Title: PA0855, DUF2804 domain-containing protein in Pseudomonas aeruginosa

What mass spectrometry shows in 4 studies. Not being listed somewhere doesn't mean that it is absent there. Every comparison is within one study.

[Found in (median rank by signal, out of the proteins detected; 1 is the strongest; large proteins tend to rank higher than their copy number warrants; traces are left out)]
• cultured cells (Pseudomonas aeruginosa with Pseudomonas phage WCHPA-P1): rank 2100 of 3400 (1 study)
• cultured cells: rank 2600 of 3900 (1 study)

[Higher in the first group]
• Pseudomonas aeruginosa clinical isolate LESB58 grown in cation-adjusted Mueller-Hinton broth; carbenicillin (4 h) vs untreated 4 h control: 3.6-fold (n=4)

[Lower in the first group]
• Pseudomonas aeruginosa PAO1 cells; 10 µM D3 vs DMSO: 1.7-fold (n=4)